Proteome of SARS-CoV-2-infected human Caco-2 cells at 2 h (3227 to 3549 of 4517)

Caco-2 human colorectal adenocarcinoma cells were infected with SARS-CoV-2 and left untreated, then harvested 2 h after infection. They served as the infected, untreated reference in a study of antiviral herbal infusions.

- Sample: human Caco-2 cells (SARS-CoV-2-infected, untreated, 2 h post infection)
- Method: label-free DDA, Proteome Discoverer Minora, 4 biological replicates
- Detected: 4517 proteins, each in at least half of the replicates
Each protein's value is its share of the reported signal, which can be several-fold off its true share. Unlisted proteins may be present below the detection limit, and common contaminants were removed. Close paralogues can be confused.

- TBC1D23 [12 ppm]
- COA6 [12 ppm]
- UTP11 [12 ppm]
- PDRG1 [12 ppm]
- ECD [12 ppm]
- TBC1D15 [12 ppm]
- ITGA1 [12 ppm]
- UBE2H [12 ppm]
- POLD3 [12 ppm]
- LNPK [12 ppm]
- USP11 [12 ppm]
- COPG2 [12 ppm]
- MT-CO1 [12 ppm]
- WNK1 [12 ppm]
- PLBD2 [12 ppm]
- SH3KBP1 [12 ppm]
- TTC27 [12 ppm]
- QRICH1 [12 ppm]
- LEO1 [12 ppm]
- UBR5 [12 ppm]
- EPB41 [12 ppm]
- UTRN [12 ppm]
- RBM33 [12 ppm]
- NEDD4 [12 ppm]
- NADSYN1 [12 ppm]
- ITGB5 [12 ppm]
- MIA2 [12 ppm]
- THOC5 [12 ppm]
- TUBGCP3 [12 ppm]
- HNF1A [12 ppm]
- TOX4 [12 ppm]
- CBL [12 ppm]
- TAB1 [12 ppm]
- ANXA13 [12 ppm]
- PTPN23 [12 ppm]
- ADO [12 ppm]
- GFER [12 ppm]
- SYS1 [12 ppm]
- IMPA2 [12 ppm]
- OAS1 [12 ppm]
- PRPSAP1 [12 ppm]
- MARCHF5 [12 ppm]
- APTX [12 ppm]
- LCMT1 [12 ppm]
- CDS2 [12 ppm]
- PRSS8 [12 ppm]
- HACD2 [12 ppm]
- WFS1 [12 ppm]
- EARS2 [12 ppm]
- MYL9 [12 ppm]
- FIBP [11 ppm]
- WASHC5 [11 ppm]
- ITPK1 [11 ppm]
- THOC7 [11 ppm]
- ZMAT2 [11 ppm]
- ASCC2 [11 ppm]
- USP28 [11 ppm]
- EEFSEC [11 ppm]
- BROX [11 ppm]
- EXOC5 [11 ppm]
- GTF2H2 [11 ppm]
- YTHDC2 [11 ppm]
- PARD3 [11 ppm]
- MARK2 [11 ppm]
- DAG1 [11 ppm]
- CMSS1 [11 ppm]
- AKAP8L [11 ppm]
- BUD13 [11 ppm]
- LRRFIP1 [11 ppm]
- OSGEP [11 ppm]
- NARS2 [11 ppm]
- NEDD4L [11 ppm]
- HEATR3 [11 ppm]
- RP2 [11 ppm]
- GM2A [11 ppm]
- CCDC137 [11 ppm]
- PRIM2 [11 ppm]
- LSM1 [11 ppm]
- TPD52L1 [11 ppm]
- YY1 [11 ppm]
- VPS52 [11 ppm]
- MRPL34 [11 ppm]
- REEP3 [11 ppm]
- ARHGEF2 [11 ppm]
- PATL1 [11 ppm]
- RBKS [11 ppm]
- MPC2 [11 ppm]
- HS2ST1 [11 ppm]
- LETMD1 [11 ppm]
- RUFY1 [11 ppm]
- SPC25 [11 ppm]
- DCAF7 [11 ppm]
- OS9 [11 ppm]
- SRXN1 [11 ppm]
- PITHD1 [11 ppm]
- RBIS [11 ppm]
- PDXP [11 ppm]
- ARHGAP12 [11 ppm]
- ACTR10 [11 ppm]
- TRMT5 [11 ppm]
- DHX37 [11 ppm]
- MAGED1 [11 ppm]
- MAPK9 [11 ppm]
- GOLT1B [11 ppm]
- FERMT2 [11 ppm]
- TMEM177 [11 ppm]
- SLC5A6 [11 ppm]
- CHCHD1 [11 ppm]
- GATA6 [11 ppm]
- STXBP6 [11 ppm]
- GTF2E2 [11 ppm]
- TMEM167A [11 ppm]
- ATPAF2 [11 ppm]
- GOLM2 [11 ppm]
- NLRC5 [11 ppm]
- LIG1 [11 ppm]
- HMG20A [11 ppm]
- SPAG5 [11 ppm]
- SFSWAP [11 ppm]
- MTARC1 [11 ppm]
- EXOC6B [11 ppm]
- INTS6 [11 ppm]
- KLC4 [11 ppm]
- THG1L [11 ppm]
- FAM111B [11 ppm]
- POLR2J [11 ppm]
- REPS1 [11 ppm]
- AIF1L [11 ppm]
- IQGAP3 [11 ppm]
- MAOB [11 ppm]
- ATP6AP1 [10 ppm]
- VAMP7 [10 ppm]
- LTV1 [10 ppm]
- PRPF38A [10 ppm]
- NOM1 [10 ppm]
- HACL1 [10 ppm]
- VPS28 [10 ppm]
- COX6A1 [10 ppm]
- TTI2 [10 ppm]
- IMPDH1 [10 ppm]
- ACAP2 [10 ppm]
- VPS11 [10 ppm]
- COG6 [10 ppm]
- CTSH [10 ppm]
- KNSTRN [10 ppm]
- LMCD1 [10 ppm]
- CRYBG1 [10 ppm]
- NAA35 [10 ppm]
- SQLE [10 ppm]
- NUDT8 [10 ppm]
- SP3 [10 ppm]
- ASPSCR1 [10 ppm]
- SLC46A1 [10 ppm]
- GPATCH4 [10 ppm]
- SREK1 [10 ppm]
- XYLB [10 ppm]
- NT5C3A [10 ppm]
- ELOVL5 [10 ppm]
- DMAP1 [10 ppm]
- FMC1 [10 ppm]
- LRRC20 [10 ppm]
- RAP1GDS1 [10 ppm]
- ANAPC2 [10 ppm]
- BCKDHB [10 ppm]
- RPUSD2 [10 ppm]
- KRT20 [10 ppm]
- VPS45 [9.9 ppm]
- TTC38 [9.9 ppm]
- MRFAP1 [9.9 ppm]
- BACC1 [9.9 ppm]
- TMX3 [9.9 ppm]
- SDF4 [9.9 ppm]
- SLC30A7 [9.9 ppm]
- TPRKB [9.8 ppm]
- ACP2 [9.8 ppm]
- SLC38A1 [9.8 ppm]
- DVL2 [9.8 ppm]
- RPL22L1 [9.8 ppm]
- CHEK2 [9.8 ppm]
- SLC7A1 [9.8 ppm]
- MARS2 [9.8 ppm]
- LRP1 [9.8 ppm]
- SPIN1 [9.7 ppm]
- SNX8 [9.7 ppm]
- FADD [9.7 ppm]
- WASH2P [9.7 ppm]
- EXOC1 [9.7 ppm]
- SLC44A2 [9.7 ppm]
- VIRMA [9.7 ppm]
- DHRS2 [9.7 ppm]
- HSPA12A [9.6 ppm]
- PTGR2 [9.6 ppm]
- ADPRS [9.6 ppm]
- ESCO2 [9.6 ppm]
- STAT6 [9.6 ppm]
- CKAP2 [9.6 ppm]
- CGGBP1 [9.6 ppm]
- GFM2 [9.6 ppm]
- CHST13 [9.6 ppm]
- CDX2 [9.6 ppm]
- ZFYVE19 [9.5 ppm]
- XPO4 [9.5 ppm]
- TTN [9.5 ppm]
- TSTD1 [9.5 ppm]
- C9orf78 [9.5 ppm]
- PDCL [9.5 ppm]
- MPHOSPH8 [9.4 ppm]
- DDX51 [9.4 ppm]
- TMEM165 [9.4 ppm]
- COMMD3 [9.4 ppm]
- EI24 [9.3 ppm]
- CEP41 [9.3 ppm]
- DPM3 [9.3 ppm]
- BRK1 [9.3 ppm]
- HSD3B1 [9.3 ppm]
- SLC2A8 [9.3 ppm]
- ANKZF1 [9.2 ppm]
- IFI35 [9.2 ppm]
- BPNT2 [9.2 ppm]
- TERF2IP [9.2 ppm]
- RB1 [9.2 ppm]
- DHRSX [9.1 ppm]
- DDX49 [9.1 ppm]
- TARS2 [9.1 ppm]
- OCC1 [9.1 ppm]
- ARHGEF18 [9.1 ppm]
- MGAT2 [9.1 ppm]
- CCNT1 [9.1 ppm]
- TRAPPC1 [9.1 ppm]
- RABGGTA [9.1 ppm]
- VPS50 [9.1 ppm]
- CNOT3 [9.1 ppm]
- DYNLT1 [9 ppm]
- EIF1AD [9 ppm]
- SP1 [9 ppm]
- TIMM17B [9 ppm]
- TMF1 [9 ppm]
- TSR2 [9 ppm]
- MAD1L1 [9 ppm]
- COG1 [9 ppm]
- LANCL2 [9 ppm]
- GIPC2 [8.9 ppm]
- SRSF4 [8.9 ppm]
- NF1 [8.9 ppm]
- REPIN1 [8.9 ppm]
- CA13 [8.9 ppm]
- SLC29A1 [8.9 ppm]
- PIR [8.9 ppm]
- NDC1 [8.8 ppm]
- CNOT7 [8.8 ppm]
- GGA2 [8.8 ppm]
- SLC27A4 [8.8 ppm]
- XPA [8.8 ppm]
- NBAS [8.8 ppm]
- BET1 [8.7 ppm]
- PLSCR1 [8.7 ppm]
- NAA40 [8.7 ppm]
- MAPK7 [8.7 ppm]
- SLC7A6 [8.7 ppm]
- YTHDF2 [8.6 ppm]
- SDCBP [8.6 ppm]
- TNIK [8.6 ppm]
- CCNA2 [8.6 ppm]
- PHC3 [8.6 ppm]
- CDC34 [8.6 ppm]
- ATG9A [8.6 ppm]
- MED15 [8.6 ppm]
- ESRP1 [8.5 ppm]
- DDX31 [8.5 ppm]
- AP1S3 [8.5 ppm]
- DHX8 [8.5 ppm]
- STAG1 [8.5 ppm]
- RBMS1 [8.4 ppm]
- URI1 [8.4 ppm]
- MED17 [8.4 ppm]
- FNDC3A [8.4 ppm]
- TRIM32 [8.4 ppm]
- EPHX2 [8.4 ppm]
- SLC25A15 [8.4 ppm]
- HPF1 [8.4 ppm]
- ABT1 [8.3 ppm]
- GXYLT1 [8.3 ppm]
- VMP1 [8.3 ppm]
- GINS4 [8.3 ppm]
- DAXX [8.3 ppm]
- SKA3 [8.3 ppm]
- DHX38 [8.3 ppm]
- FAM91A1 [8.3 ppm]
- RBP2 [8.3 ppm]
- C2orf49 [8.2 ppm]
- KIF22 [8.2 ppm]
- STAP2 [8.2 ppm]
- CDH3 [8.2 ppm]
- NCAPG2 [8.2 ppm]
- SLC44A1 [8.2 ppm]
- MPHOSPH6 [8.1 ppm]
- STARD7 [8.1 ppm]
- FAM83D [8.1 ppm]
- TMEM230 [8.1 ppm]
- C19orf25 [8.1 ppm]
- FNTB [8.1 ppm]
- COG5 [8.1 ppm]
- C8orf82 [8.1 ppm]
- PLK1 [8.1 ppm]
- ADI1 [8 ppm]
- IFNGR1 [8 ppm]
- CDC40 [8 ppm]
- METTL1 [8 ppm]
- MED28 [8 ppm]
- GBE1 [8 ppm]
- ARHGAP28 [8 ppm]
- SLC16A3 [8 ppm]
- NAA20 [8 ppm]
- NUF2 [8 ppm]
- TRAPPC2L [8 ppm]
- TACC1 [8 ppm]
- ERC1 [8 ppm]
- RDH14 [8 ppm]
- TRNAU1AP [8 ppm]
- UPF2 [8 ppm]
- PPP4R3B [8 ppm]
- PML [7.9 ppm]
- PEX3 [7.9 ppm]